**LOC_Os11g41610 – 40S ribosomal protein S29, putative, expressed, Oryza sativa**

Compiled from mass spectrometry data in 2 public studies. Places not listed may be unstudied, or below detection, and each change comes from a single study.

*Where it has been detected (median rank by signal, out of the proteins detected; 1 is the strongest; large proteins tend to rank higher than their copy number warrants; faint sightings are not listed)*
* shoot  #680 of 4300 (1 study)
* shoot (Oryza sativa with Rhizoctonia solani)  #780 of 4300 (1 study)
* leaf  #3700 of 6200 (1 study)

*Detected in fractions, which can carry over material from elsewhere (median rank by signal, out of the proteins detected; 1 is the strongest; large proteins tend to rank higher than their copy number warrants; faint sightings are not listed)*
* shoot, extracellular vesicles  #560 of 3900 (1 study)
* shoot, extracellular vesicles (Oryza sativa with Rhizoctonia solani)  #960 of 3300 (1 study)